# Rattus norvegicus Abca6 ATP binding cassette subfamily A member 6 [M0R890]

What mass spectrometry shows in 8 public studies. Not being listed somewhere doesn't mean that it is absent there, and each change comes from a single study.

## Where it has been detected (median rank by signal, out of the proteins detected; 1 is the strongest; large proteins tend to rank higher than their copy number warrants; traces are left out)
* liver; rank 1500 of 3700 (7 studies, 700 to 1900)

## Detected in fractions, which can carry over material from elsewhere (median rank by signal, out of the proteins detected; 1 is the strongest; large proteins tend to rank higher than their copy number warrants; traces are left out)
* liver, microsomes; rank 350 of 5400 (1 study)

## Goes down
* pregnancy (day 18 of gestation) vs non-pregnant [liver of adult female Wistar rats]: 1.9-fold (n=7)